## CDH22 (Cadherin-22) in Homo sapiens [Q9UJ99]

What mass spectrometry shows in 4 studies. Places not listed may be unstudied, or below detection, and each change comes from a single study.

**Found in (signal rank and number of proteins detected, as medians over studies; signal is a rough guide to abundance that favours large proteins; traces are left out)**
cerebrospinal fluid  #700 of 1200 (2 studies, 560 to 840)

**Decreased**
subarachnoid hemorrhage vs control — cerebrospinal fluid from human patients — 1.5x (n=4)

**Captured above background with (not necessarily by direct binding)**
nanoparticle set B enrichment vs no nanoparticles — human cerebrospinal fluid peptides in the flow-through of mixed-mode anion exchange glycopeptide enrichment — 6.8x (n=2)